# Mus musculus RDH16 family member 1 (Rdh16f1)

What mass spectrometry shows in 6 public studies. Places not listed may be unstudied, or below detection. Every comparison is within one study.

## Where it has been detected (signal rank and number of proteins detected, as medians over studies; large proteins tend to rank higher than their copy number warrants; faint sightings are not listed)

  podocytes; rank 270 of 3500 (1 study)
  intestine; rank 2400 of 5300 (2 studies, 1300 to 3500)

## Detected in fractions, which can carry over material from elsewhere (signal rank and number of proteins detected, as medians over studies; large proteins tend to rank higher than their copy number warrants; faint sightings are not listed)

  liver, extracellular vesicles; rank 250 of 1400 (1 study)

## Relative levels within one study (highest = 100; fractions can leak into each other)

  podocytes 100, mesangial cells 2

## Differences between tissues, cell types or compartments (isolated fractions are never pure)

  kidney vs liver, ZT4, in Mus musculus nuclear extract: quantified only in Liver ZT4 (n=3)
  kidney vs liver, ZT7, in Mus musculus nuclear extract: quantified only in Liver ZT7 (n=3)
  kidney vs liver, ZT10, in Mus musculus nuclear extract: quantified only in Liver ZT10 (n=3)
  lobule layer 8 vs lobule layer 1, in hepatocytes sorted by CD73 and E-cadherin from mouse liver: 6.2-fold lower (n=5)
  lung vs liver, ZT7, in Mus musculus nuclear extract: quantified only in Liver ZT7 (n=3)
  lung vs liver, ZT10, in Mus musculus nuclear extract: quantified only in Liver ZT10 (n=3)
  podocytes vs endothelial cells, in Mus musculus: 76-fold higher (n=5)